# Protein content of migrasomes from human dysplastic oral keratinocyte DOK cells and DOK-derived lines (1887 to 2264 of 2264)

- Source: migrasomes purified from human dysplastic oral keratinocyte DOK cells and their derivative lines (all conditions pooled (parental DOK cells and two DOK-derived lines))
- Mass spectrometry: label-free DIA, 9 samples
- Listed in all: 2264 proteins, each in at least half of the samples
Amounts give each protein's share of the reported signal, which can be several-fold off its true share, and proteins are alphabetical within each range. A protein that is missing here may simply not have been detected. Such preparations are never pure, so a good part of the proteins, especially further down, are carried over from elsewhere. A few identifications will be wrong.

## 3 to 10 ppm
ABCC4: known location: basolateral cell membrane and apical cell membrane; ABCF1: known location: cytoplasm and nucleus; ABCF3; ACO1: known location: cytoplasm and cytosol; ACOT1: known location: cytoplasm and cytosol; ACOT8: known location: peroxisome; ADSL; AIP: known location: cytoplasm; ALDH16A1; ALDH2: known location: mitochondrion; ALDH3A1: known location: cytoplasm; ALG9: known location: endoplasmic reticulum; AP1G2: known location: Golgi and cytoplasmic vesicle membrane; APOOL: known location: mitochondrion; ARL15; ARL2: known location: mitochondrion and cytoplasm; ATG3: known location: cytoplasm; ATP6AP1: known location: endoplasmic reticulum and cytoplasmic vesicle; ATP6V1C1: known location: cytoplasmic vesicle and secretory vesicle; ATP6V1G1: known location: apical cell membrane; ATP9A: known location: early endosome membrane and recycling endosome membrane; AUP1: known location: endoplasmic reticulum and lipid droplet; BCKDHA: known location: mitochondrion; BCKDK: known location: mitochondrion; BCL2L12; BLMH: known location: cytoplasm and cytoplasmic granule; BRK1: known location: cytoplasm and cytoskeleton.
CCDC6: known location: cytoplasm and cytoskeleton; CDCA3: known location: cytoplasm and cytosol; CDCA8: known location: nucleus and nucleolus; CDV3: known location: cytoplasm; CKAP5: known location: cytoplasm and cytoskeleton; CLNS1A: known location: cytoplasm and cytosol; CLPB: known location: mitochondrion; CLPTM1L: known location: endoplasmic reticulum; COA7: known location: mitochondrion; COPS4: known location: cytoplasm and nucleus; COPS5: known location: cytoplasm and cytosol; COPS6: known location: nucleus and cytoplasm; COPZ1: known location: cytoplasm and Golgi; CORO1A: known location: cytoplasm and cytoskeleton; COX15: known location: mitochondrion; COX20: known location: mitochondrion; CRK: known location: cytoplasm and cell membrane; CTDSP1: known location: nucleus; DCTN2: known location: cytoplasm and cytoskeleton; DCUN1D3: known location: cell membrane and cytoplasm; DDR1: known location: cell membrane and secreted; DERA: known location: cytoplasm and cytoplasmic granule; DHODH: known location: mitochondrion; DHTKD1: known location: mitochondrion; DMAC2L: known location: mitochondrion; DNAJB1: known location: cytoplasm and nucleus; DNM1L: known location: cytoplasm and cytosol.
DPYSL2: known location: cytoplasm and cytosol; DSC3: known location: cell membrane and cell junction; DYNLRB1: known location: cytoplasm and cytoskeleton; EARS2: known location: mitochondrion; EIF1B/EIF1; EIF4A3: known location: nucleus and cytoplasm; EML2: known location: cytoplasm and cytoskeleton; ENOPH1: known location: cytoplasm and nucleus; F13A1: known location: cytoplasm and secreted; FKBP10: known location: endoplasmic reticulum; FKBP14: known location: endoplasmic reticulum; FMNL2: known location: cytoplasm; FUS: known location: nucleus; FUT8: known location: Golgi; FXN: known location: mitochondrion and cytoplasm; FXR1: known location: cytoplasm and cytoplasmic ribonucleoprotein granule; GCLM; GJB3: known location: cell membrane and cell junction; GMPPB: known location: cytoplasm; GNAO1: known location: cell membrane and membrane; GNL1; GPHN: known location: postsynaptic cell membrane and cell membrane; GPRIN1: known location: cell membrane and cell projection; GPS1: known location: cytoplasm and nucleus; GSDMD: known location: cytoplasm and cytosol; GSK3B: known location: cytoplasm and nucleus; HACL1: known location: peroxisome.
HEATR1: known location: nucleus and nucleolus; HEBP2: known location: cytoplasm and mitochondrion; HERC4: known location: cytoplasm and cytosol; HNRNPL: known location: nucleus and nucleoplasm; HSPA2: known location: cytoplasm and cytoskeleton; HSPA4L: known location: cytoplasm and nucleus; HTRA2: known location: mitochondrion and endoplasmic reticulum; HUWE1: known location: cytoplasm and nucleus; IDH3G: known location: mitochondrion; ISYNA1: known location: cytoplasm; KCNN4: known location: cell membrane and cell projection; KIF20B: known location: nucleus and cytoplasm; KRT16; LEMD3: known location: nucleus; LPAR1: known location: cell surface and cell membrane; LRRC8E: known location: cell membrane and endoplasmic reticulum; LSM3: known location: nucleus; MAN2B1: known location: lysosome; MAP2K2: known location: cytoplasm and membrane; MAP4K4: known location: cytoplasm; MCAM: known location: membrane; MCAT: known location: mitochondrion; MCM3: known location: nucleus and chromosome; MEA1; MET: known location: membrane and secreted; MGAT2: known location: Golgi; MIA3: known location: endoplasmic reticulum.
MMS19: known location: nucleus and cytoplasm; MRM3: known location: mitochondrion; MRPL53: known location: mitochondrion; MRPS5: known location: mitochondrion; NAA15: known location: cytoplasm and nucleus; NDUFAF7: known location: mitochondrion; NEDD4L: known location: cytoplasm and Golgi; NSUN2: known location: nucleus and nucleolus; NUDT19: known location: peroxisome; NUP93: known location: nucleus and nuclear pore complex; NUTF2: known location: cytoplasm and cytosol; PCCA: known location: mitochondrion; PDAP1; PDE12: known location: mitochondrion; PFDN4: known location: nucleus and cytoplasm; PGM2: known location: cytoplasm and cytosol; PGM3; PI4KA: known location: cytoplasm and cell membrane; PKP1: known location: cell junction and desmosome; PLD3: known location: endoplasmic reticulum and lysosome; POGLUT1: known location: endoplasmic reticulum; POGLUT3: known location: endoplasmic reticulum; PPME1; PPP1R7: known location: nucleus; PPP2R5E: known location: cytoplasm; PPP6R3: known location: cytoplasm and nucleus; PPT1: known location: lysosome and secreted.
PREB: known location: endoplasmic reticulum and nucleus; PRKD2: known location: cytoplasm and cell membrane; PRKDC: known location: nucleus and nucleolus; PRORP: known location: mitochondrion; PSMD8; PTDSS1: known location: endoplasmic reticulum; PTPRF: known location: membrane; PTPRJ: known location: cell membrane and cell projection; PYCR1: known location: mitochondrion; QDPR; QSOX1: known location: Golgi and secreted; RAB12: known location: recycling endosome membrane and lysosome; RABGAP1: known location: cytoplasm and cytosol; RAD50: known location: nucleus and chromosome; RASA2: known location: cytoplasm and perinuclear region; RCC1L: known location: mitochondrion; RCC2: known location: nucleus and nucleolus; RFC4: known location: nucleus; RFC5: known location: nucleus; RPS17: known location: cytoplasm and nucleus; RPS21: known location: cytoplasm and cytosol; RTCA: known location: nucleus and nucleoplasm; SACM1L: known location: endoplasmic reticulum and Golgi; SAMD9: known location: cytoplasm; SDC1: known location: membrane and secreted; SDC4: known location: membrane and secreted; SEC23B: known location: cytoplasmic vesicle and copii-coated vesicle membrane.
SEC24C: known location: cytoplasmic vesicle and copii-coated vesicle membrane; SERPINB13: known location: cytoplasm; SH2D4A: known location: cytoplasm; SH3BP4: known location: membrane and clathrin-coated pit; SKAP2: known location: cytoplasm; SLC20A1: known location: cell membrane; SLC33A1: known location: endoplasmic reticulum; SLC4A7: known location: basolateral cell membrane and apical cell membrane; SLC7A6: known location: cell membrane; SNRNP200: known location: nucleus; SPINT2: known location: cell membrane and cytoplasm; SPR: known location: cytoplasm; SRXN1: known location: cytoplasm; SSH3: known location: cytoplasm and cytoskeleton; STX3: known location: apical cell membrane and nucleus; SUB1: known location: nucleus; TAOK1: known location: cytoplasm; TBC1D10B: known location: cytoplasm and cell membrane; TIMM10: known location: mitochondrion; TMEM11: known location: mitochondrion; TMEM214: known location: endoplasmic reticulum; TMEM245: known location: membrane; TMEM41A: known location: membrane; TPD52; UAP1: known location: cytoplasm and cytosol; UPF1: known location: cytoplasm and p-body; VBP1: known location: cytoplasm and nucleus.
VPS37B: known location: late endosome membrane; ZPR1: known location: nucleus and nucleolus.

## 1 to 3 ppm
ABAT: known location: mitochondrion; ACTL6A: known location: nucleus; ADPRS: known location: nucleus and cytoplasm; AGFG1: known location: nucleus and cytoplasmic vesicle; AIDA; ALPG: known location: cell membrane; AXL: known location: cell membrane; BCS1L: known location: mitochondrion; BPNT1; BTN2A1: known location: membrane; CALD1: known location: cytoplasm and cytoskeleton; CCDC51: known location: mitochondrion; CD109: known location: cell membrane; CHMP1A: known location: cytoplasm and endosome membrane; CLCA2: known location: cell membrane and basal cell membrane.
CLN5: known location: lysosome and membrane; COL4A2: known location: secreted and extracellular space; COL7A1: known location: secreted and extracellular space; COMT: known location: cytoplasm and cell membrane; CRIP2; CSNK1E/CSNK1D: known location: cytoplasm and nucleus; DDAH2: known location: cytoplasm and mitochondrion; DHX36: known location: nucleus and cytoplasm; DKC1: known location: nucleus and nucleolus; DNASE2: known location: lysosome; DYNC1LI2: known location: cytoplasm and cytoskeleton; ECM1: known location: secreted and extracellular space; ELMOD2; ELP3: known location: cytoplasm and nucleus; EXOC4: known location: midbody and midbody ring.
FARSB: known location: cytoplasm; FASTKD2: known location: mitochondrion; FECH: known location: mitochondrion; FERMT3: known location: cell projection and podosome; FNTA; GALNT1: known location: Golgi and secreted; GAR1: known location: nucleus and nucleolus; GATC: known location: mitochondrion; GNPNAT1: known location: Golgi and endosome membrane; GTF2I: known location: cytoplasm and nucleus; GUK1: known location: photoreceptor inner segment and cytoplasm; HAGH: known location: mitochondrion and cytoplasm; HPDL: known location: mitochondrion; HSD17B8: known location: mitochondrion; ISOC1.
JPT2: known location: cytoplasm and nucleus; KIF2A: known location: cytoplasm and cytoskeleton; KIFBP: known location: cytoplasm and cytoskeleton; KYAT3; LARS1: known location: cytoplasm; LGALS8: known location: cytoplasmic vesicle and cytoplasm; LPP: known location: nucleus and cytoplasm; MACROD1: known location: nucleus; MAN1B1: known location: endoplasmic reticulum; MGAT1: known location: Golgi and cytoplasm; MPP7: known location: membrane and lateral cell membrane; MRPL34: known location: mitochondrion; MUC4: known location: cell membrane and secreted; MYO10: known location: cytoplasm and cytosol; NARS2: known location: mitochondrion.
NCAPG: known location: nucleus and cytoplasm; NDFIP2: known location: endosome membrane and Golgi; NEDD8: known location: nucleus; NEU1: known location: lysosome and cell membrane; NRG1: known location: cell membrane and secreted; NUDT1: known location: cytoplasm and cytosol; PCCB: known location: mitochondrion; PDLIM7: known location: cytoplasm and cytoskeleton; PHLDB2: known location: cytoplasm and cell cortex; PIP4P1: known location: late endosome membrane and lysosome; PLEKHF1: known location: nucleus and cytoplasm; PLOD2: known location: rough endoplasmic reticulum membrane; PLPP1: known location: cell membrane and apical cell membrane; PMVK: known location: cytoplasm and cytosol; PNPO.
POLR1C: known location: nucleus and nucleolus; PPCS; PPM1A: known location: nucleus and cytoplasm; PPP1R18: known location: cytoplasm and cytoskeleton; PRKACA: known location: cytoplasm and cell membrane; PRPSAP1; RFC2: known location: nucleus; RND3: known location: Golgi; ROCK2: known location: cytoplasm and cell membrane; RPIA; SERPINB8: known location: cytoplasm; SLC12A6: known location: cell membrane and basolateral cell membrane; SLC23A2: known location: cell membrane; SLC38A7: known location: lysosome and cell projection; SLC5A3: known location: apical cell membrane and basolateral cell membrane.
SNCG: known location: cytoplasm and perinuclear region; SNX3: known location: early endosome and cytoplasmic vesicle; SNX5: known location: endosome and early endosome; SNX6: known location: early endosome and early endosome membrane; SNX9: known location: cytoplasmic vesicle membrane and cell membrane; SRGAP2: known location: cell membrane and cell projection; TAOK3: known location: cytoplasm and cell membrane; TAX1BP1: known location: cytoplasm and mitochondrion; TBCB: known location: cytoplasm and cytoskeleton; TCAF1: known location: cell membrane; TGM2: known location: cytoplasm and cytosol; TMEM223: known location: mitochondrion; TMEM237: known location: membrane and cell projection; TMPO: known location: nucleus and cytoplasm; TMX4: known location: nucleus and endoplasmic reticulum.
TNS3: known location: cell junction and focal adhesion; TNS4: known location: cell junction and focal adhesion; TRIO: known location: cytoplasm and cell projection; TUBB2A: known location: cytoplasm and cytoskeleton; UBTD1; UFD1: known location: nucleus and cytoplasm; VMA21: known location: endoplasmic reticulum and cytoplasmic vesicle.

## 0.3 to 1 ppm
ACSF3: known location: mitochondrion; ADAM15: known location: endomembrane system and cell junction; AFDN: known location: cell junction and adherens junction; AJUBA: known location: cytoplasm and cytoskeleton; ATP6AP2: known location: endoplasmic reticulum and lysosome; BCAR3: known location: cytoplasm and cell junction; C11orf54: known location: nucleus and cytoplasm; CCM2: known location: cytoplasm; CDH13: known location: cell membrane and cytoplasm; CNNM4: known location: cell membrane; CSK: known location: cytoplasm and cell membrane; CTH: known location: cytoplasm; CYP20A1: known location: membrane; CYP51A1: known location: endoplasmic reticulum and microsome membrane; DDX1: known location: nucleus and cytoplasm; DDX28: known location: nucleus and mitochondrion; DGKA: known location: cytoplasm and cytosol; DMAC2: known location: mitochondrion; DUOX1: known location: apical cell membrane; DVL2: known location: cell membrane and cytoplasm; ENDOD1: known location: secreted; ERG28: known location: endoplasmic reticulum; ESYT2: known location: cell membrane and endoplasmic reticulum; EWSR1: known location: nucleus and cytoplasm; FAM210A: known location: membrane and mitochondrion; FASTKD3: known location: mitochondrion; GGCX: known location: endoplasmic reticulum; GLT8D1: known location: membrane; GMDS.
GMPPA: known location: cytoplasm; HGH1; HMGCS1: known location: cytoplasm; HSD17B2: known location: endoplasmic reticulum; INPP4B; KNTC1: known location: cytoplasm and nucleus; LLGL2: known location: cytoplasm; LMAN2L: known location: endoplasmic reticulum and Golgi; LMNB1: known location: nucleus; MIEN1: known location: cytoplasm and cytosol; NCK1: known location: cytoplasm and endoplasmic reticulum; NEDD4: known location: cytoplasm and nucleus; NOA1: known location: mitochondrion; P3H2: known location: endoplasmic reticulum and sarcoplasmic reticulum; PIR: known location: nucleus and cytoplasm; PLEKHF2: known location: early endosome membrane and endoplasmic reticulum; PPP4C: known location: cytoplasm and nucleus; PSMB10: known location: cytoplasm and nucleus; PTRH1; PTRHD1; PUF60: known location: nucleus; RBM8A: known location: nucleus and cytoplasm; SH3BGRL: known location: cytoplasm and cytosol; SHTN1: known location: perikaryon and cell projection; SLC25A32: known location: mitochondrion; SLC27A4: known location: endoplasmic reticulum; SNRPD2: known location: cytoplasm and cytosol; SNRPF: known location: cytoplasm and cytosol; STON2: known location: cytoplasm and membrane.
TAPBPL: known location: cell membrane and endoplasmic reticulum; TOM1L2; TWF2: known location: cytoplasm and cytoskeleton; UBE2H; XXYLT1: known location: endoplasmic reticulum.

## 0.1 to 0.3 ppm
ATP2C1: known location: Golgi; BAG5; CCAR1: known location: cytoplasm and perinuclear region; EXOC2: known location: midbody and midbody ring; LAMB2: known location: secreted and extracellular space; ROCK1: known location: cytoplasm and cytoskeleton; SFXN2: known location: mitochondrion; SH3GLB2: known location: cytoplasm; SLC30A9: known location: mitochondrion and nucleus; SRP9: known location: cytoplasm; SUMF1: known location: endoplasmic reticulum; TIMM17B: known location: mitochondrion.